Plasma amino acids in type 1 diabetes: insulin withdrawal versus insulin infusion

People with C-peptide-negative type 1 diabetes were sampled twice. In one session they received an overnight intravenous insulin infusion that held blood glucose near normal. In the other, insulin was stopped for about eight hours. Insulin normally restrains muscle protein breakdown and amino acid release, so its withdrawal is expected to raise circulating amino acids, especially those that muscle releases.

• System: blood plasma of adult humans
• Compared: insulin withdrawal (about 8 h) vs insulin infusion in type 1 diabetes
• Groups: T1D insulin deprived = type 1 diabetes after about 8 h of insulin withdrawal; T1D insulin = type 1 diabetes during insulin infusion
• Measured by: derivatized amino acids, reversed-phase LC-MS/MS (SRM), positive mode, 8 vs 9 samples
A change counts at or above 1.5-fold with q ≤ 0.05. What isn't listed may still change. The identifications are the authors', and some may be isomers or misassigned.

Of 38 compounds compared, 4 were higher and none lower in “T1D insulin deprived” than in “T1D insulin”.

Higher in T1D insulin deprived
• Isoleucine	2.2x
• Leucine	2x
• 2-Aminoadipic acid	1.8x
• Valine	1.6x

The three branched-chain amino acids isoleucine, leucine and valine rise when insulin is withdrawn, in line with faster proteolysis and reduced uptake of these amino acids by peripheral tissues. 2-Aminoadipic acid, an intermediate of lysine breakdown, also increases. The eight and nine replicates are repeat samples from only seven individuals.